## Metabolites identified in cooked chickpeas (Cicer arietinum) by LC-MS/MS

Cooked dry chickpeas were extracted with ethanol and profiled by reverse-phase liquid chromatography coupled to positive-mode tandem mass spectrometry, within a survey of many foods. The sample description does not specify whether fat was added during cooking, and annotation by spectral library matching covers only a small part of the metabolome.

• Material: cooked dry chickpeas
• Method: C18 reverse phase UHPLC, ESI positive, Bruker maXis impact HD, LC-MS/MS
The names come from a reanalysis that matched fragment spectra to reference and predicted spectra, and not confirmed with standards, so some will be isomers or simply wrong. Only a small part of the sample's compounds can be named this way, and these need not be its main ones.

• Arginine
• Glu-Tyr
• Glycerophosphocholine
• Tryptophan

Arginine, an amino acid plentiful in legume seed proteins, was annotated alongside tryptophan, the dipeptide Glu-Tyr and glycerophosphocholine.